Liver lipids in aged versus young male C57BL/6J mice, positive mode

Male C57BL/6J mice aged 112 weeks were compared with 8-week-old mice, all fed the same chow. Livers were homogenised in isopropanol and analysed by reversed-phase LC-MS in positive mode, which covers PC, LPC, SM, TG, DG, acylcarnitines and retinyl esters. The liver, mainly its stellate cells, is the body's main store of vitamin A in the form of retinyl esters.

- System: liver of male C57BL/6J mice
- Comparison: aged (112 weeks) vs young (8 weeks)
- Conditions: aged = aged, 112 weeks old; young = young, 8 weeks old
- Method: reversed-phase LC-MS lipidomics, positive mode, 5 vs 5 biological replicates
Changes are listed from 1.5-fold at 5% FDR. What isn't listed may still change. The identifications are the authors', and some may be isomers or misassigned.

Of 459 compounds compared, 77 were higher and 78 lower in “aged” than in “young”.

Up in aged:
- Retinyl ester 16:1; 34x, 5/5 agree, q=9e-07
- Retinyl ester 17:0; 28x, 5/5 agree, q=6e-06
- Retinyl ester 17:1; 27x, 5/5 agree, q=3e-06
- Retinyl ester 20:3; 25x, 5/5 agree, q=5e-06
- Retinyl oleate; 19x, 5/5 agree, q=2e-07
- Retinyl palmitate; 13x, 5/5 agree, q=9e-07
- Retinyl linoleate; 12x, 5/5 agree, q=9e-07
- Retinyl stearate; 11x, 5/5 agree, q=1e-05
- LPC 24:4; 7.9x, 5/5 agree, q=0.04
- DG O-34:1; 6.7x, 5/5 agree, q=1e-06
- Dolichol-17; 5.3x, 5/5 agree, q=0.004
- PC 37:5; 4.9x, 5/5 agree, q=5e-05
- DG O-40:6; 3.5x, 5/5 agree, q=1e-05
- DG O-40:5; 3.5x, 5/5 agree, q=0.0002
- LPC 21:1; 3.4x, 5/5 agree, q=0.0003
- DG O-38:5; 3x, 5/5 agree, q=0.01
- PC 40:0; 2.8x, 5/5 agree, q=8e-05
- DG O-40:7; 2.8x, 5/5 agree, q=0.0002
- MG O-18:1; 2.6x, 5/5 agree, q=0.004
- PC 42:1; 2.6x, 5/5 agree, q=9e-06
- PC 44:8; 2.6x, 5/5 agree, q=0.001
- SM with a 22:2 acyl chain; 2.5x, 5/5 agree, q=0.0009
- PC 44:2; 2.5x, 5/5 agree, q=0.0002
- LPC 23:1; 2.5x, 5/5 agree, q=0.01
- CAR 12:1; 2.4x, 5/5 agree, q=0.003
- LPC 20:2; 2.4x, 5/5 agree, q=0.003
- LPC 22:2; 2.3x, 5/5 agree, q=0.002
- CAR 14:1; 2.3x, 5/5 agree, q=0.003
- LPC 20:1; 2.2x, 5/5 agree, q=0.0003
- LPC 20:3; 2.2x, 5/5 agree, q=0.006
- SM with a 24:3 acyl chain; 2.1x, 5/5 agree, q=0.001
- LPC 19:1; 2.1x, 5/5 agree, q=0.002
- PC O-38:5; 2x, 5/5 agree, q=0.0004
- LPC 22:1; 2x, 5/5 agree, q=0.003
- CAR 16:1;O; 2x, 5/5 agree, q=0.003
- CAR 16:1; 1.9x, 5/5 agree, q=0.002
- LPC O-18:1; 1.9x, 5/5 agree, q=0.003
- PC O-34:5; 1.9x, 5/5 agree, q=0.004
- PC O-36:7; 1.9x, 5/5 agree, q=0.007
- LPC 22:4; 1.9x, 5/5 agree, q=0.02
- SM with a 17:0 acyl chain; 1.9x, 5/5 agree, q=0.008
- DG O-36:2; 1.8x, 5/5 agree, q=0.01
- DG O-40:4; 1.8x, 5/5 agree, q=0.01
- PC 40:1; 1.8x, 5/5 agree, q=0.0003
- DG O-38:6; 1.8x, 5/5 agree, q=0.03
- PC O-34:1 or Coenzyme Q8; 1.8x, 5/5 agree, q=0.0002
- PC 42:7; 1.7x, 5/5 agree, q=8e-05
- PC 39:7; 1.7x, 5/5 agree, q=0.002
- CAR 16:2; 1.7x, 5/5 agree, q=0.007
- LPC 26:1; 1.7x, 5/5 agree, q=0.006
- PC 42:3; 1.7x, 5/5 agree, q=0.001
- PC O-40:7; 1.7x, 5/5 agree, q=0.0004
- PC 37:3; 1.7x, 5/5 agree, q=0.0004
- SM 18:1;O2/26:0; 1.7x, 5/5 agree, q=0.0003
- LPC 24:6; 1.7x, 5/5 agree, q=0.02
- CAR 17:1; 1.7x, 5/5 agree, q=0.005
- PC O-38:2; 1.7x, 5/5 agree, q=0.02
- PC 33:0; 1.7x, 5/5 agree, q=0.004
- CAR 14:2; 1.6x, 5/5 agree, q=0.02
- LPC 20:5; 1.6x, 5/5 agree, q=0.02
- LPC 17:1; 1.6x, 5/5 agree, q=0.01
- LPC 24:5; 1.6x, 5/5 agree, q=0.04
- LPC 18:1; 1.6x, 5/5 agree, q=0.006
- PC 42:8; 1.6x, 5/5 agree, q=0.001
- PC O-32:0; 1.6x, 5/5 agree, q=0.002
- CAR 14:1;O; 1.6x, 5/5 agree, q=0.02
- CAR 13:1; 1.6x, 5/5 agree, q=0.02
- CAR 19:1; 1.6x, 5/5 agree, q=0.008
- MG O-18:2; 1.6x, 5/5 agree, q=0.04
- SM with a 18:2 acyl chain; 1.6x, 5/5 agree, q=0.003
- CAR 18:1; 1.5x, 5/5 agree, q=0.0005
- LPC 24:1; 1.5x, 5/5 agree, q=0.02
- LPC 20:4; 1.5x, 5/5 agree, q=0.02
- LPC O-18:2; 1.5x, 5/5 agree, q=0.02

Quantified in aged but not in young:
- Retinyl ester 15:0; 5/5 replicates
- Retinyl ester 20:1; 5/5 replicates
- Retinyl ester 22:5; 5/5 replicates

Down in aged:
- TG 50:8; 12x, 5/5 agree, q=1e-05
- TG 52:10; 4.9x, 5/5 agree, q=7e-05
- DG 36:5; 4.6x, 5/5 agree, q=0.0005
- DG 34:4; 4.6x, 2/2 agree, q=0.04
- DG 32:2; 4.2x, 5/5 agree, q=0.001
- DG 40:2; 4.1x, 5/5 agree, q=0.01
- TG 50:7; 4x, 5/5 agree, q=7e-05
- TG 52:9; 3.7x, 5/5 agree, q=8e-05
- CAR 20:0;OH; 3.5x, 3/3 agree, q=0.003
- DG 38:1; 3.5x, 5/5 agree, q=0.001
- DG 40:1; 3.2x, 4/4 agree, q=0.01
- DG 40:3; 3.2x, 5/5 agree, q=0.003
- DG 32:0; 3.2x, 5/5 agree, q=0.0004
- TG 51:7; 3.1x, 5/5 agree, q=1e-05
- TG 48:4; 2.9x, 5/5 agree, q=0.0001
- CAR 18:0;O; 2.9x, 5/5 agree, q=0.0009
- TG 50:6; 2.9x, 5/5 agree, q=7e-05
- TG 52:8; 2.8x, 5/5 agree, q=7e-05
- TG 51:6; 2.8x, 5/5 agree, q=7e-05
- DG 32:1; 2.7x, 5/5 agree, q=0.004
- DG 35:3; 2.6x, 5/5 agree, q=0.007
- Valeryl-CoA; 2.5x, 5/5 agree, q=0.001
- DG 34:2; 2.5x, 5/5 agree, q=0.0005
- TG 48:2; 2.5x, 5/5 agree, q=8e-05
- TG 48:1; 2.5x, 5/5 agree, q=0.0002
- TG 56:11; 2.4x, 5/5 agree, q=0.0002
- MG 18:3; 2.4x, 4/4 agree, q=0.02
- TG 52:1; 2.4x, 5/5 agree, q=7e-05
- CAR 22:4; 2.4x, 5/5 agree, q=0.04
- CAR 20:0; 2.3x, 5/5 agree, q=0.003
- DG 34:0; 2.3x, 5/5 agree, q=0.002
- CAR 5:0; 2.3x, 5/5 agree, q=0.002
- TG 50:2; 2.2x, 5/5 agree, q=7e-05
- TG 48:3; 2.2x, 5/5 agree, q=0.0003
- TG 50:1; 2.2x, 5/5 agree, q=0.0002
- TG 54:9; 2.1x, 5/5 agree, q=0.0005
- TG 50:5; 2.1x, 5/5 agree, q=0.001
- TG 52:7; 2.1x, 5/5 agree, q=0.0005
- DG 38:7; 2.1x, 5/5 agree, q=0.009
- DG 34:3; 2x, 5/5 agree, q=0.008
- CAR 18:0; 2x, 5/5 agree, q=0.001
- TG 51:1; 2x, 5/5 agree, q=0.0003
- CoA 16:0; 1.9x, 5/5 agree, q=0.01
- DG 38:6; 1.9x, 5/5 agree, q=0.001
- TG 56:10; 1.9x, 5/5 agree, q=0.001
- DG 36:4; 1.9x, 5/5 agree, q=0.002
- TG 48:0; 1.9x, 4/5 agree, q=0.02
- DG 38:2; 1.9x, 5/5 agree, q=0.009
- TG 52:6; 1.9x, 5/5 agree, q=0.002
- SM 18:1;O2/22:0; 1.9x, 5/5 agree, q=1e-05
- TG 60:14; 1.8x, 5/5 agree, q=0.002
- MG 20:1; 1.8x, 5/5 agree, q=0.03
- DG 42:8; 1.8x, 5/5 agree, q=0.03
- TG 51:5; 1.7x, 5/5 agree, q=0.003
- SM 22:0;O2; 1.7x, 5/5 agree, q=0.002
- TG 57:10; 1.7x, 5/5 agree, q=0.003
- TG 56:6; 1.7x, 5/5 agree, q=0.009
- CAR 19:0; 1.7x, 5/5 agree, q=0.01
- TG 58:11; 1.7x, 5/5 agree, q=0.001
- DG 37:1; 1.7x, 5/5 agree, q=0.04
- SM with a 21:0 acyl chain; 1.7x, 5/5 agree, q=8e-05
- DG 34:1; 1.7x, 5/5 agree, q=0.006
- DG 40:7; 1.7x, 5/5 agree, q=0.003
- TG 50:4; 1.6x, 5/5 agree, q=0.004
- DG 38:3; 1.6x, 5/5 agree, q=0.01
- DG 36:1; 1.6x, 5/5 agree, q=0.007
- DG 35:2; 1.6x, 5/5 agree, q=0.009
- TG 54:6; 1.6x, 5/5 agree, q=0.004
- CAR 17:2; 1.6x, 5/5 agree, q=0.04
- TG 54:7; 1.6x, 5/5 agree, q=0.003
- CAR 20:4; 1.6x, 5/5 agree, q=0.02
- SM 20:0;O2; 1.5x, 5/5 agree, q=0.01
- TG 50:3; 1.5x, 5/5 agree, q=0.008
- MG 18:2; 1.5x, 5/5 agree, q=0.01
- PC 32:2; 1.5x, 5/5 agree, q=0.002
- DG 36:3; 1.5x, 5/5 agree, q=0.008
- CAR 20:4;OH; 1.5x, 5/5 agree, q=0.05
- TG 54:8; 1.5x, 5/5 agree, q=0.007

Retinyl esters across many acyl chains are roughly 10- to 35-fold higher in aged livers, consistent with hepatic vitamin A stores building up over life. Ether-linked diacylglycerols and dolichol are also higher, in line with their reported accumulation in ageing tissues, while many short or highly unsaturated TG and DG species are lower. The old mice were also considerably heavier, so body-composition differences may contribute.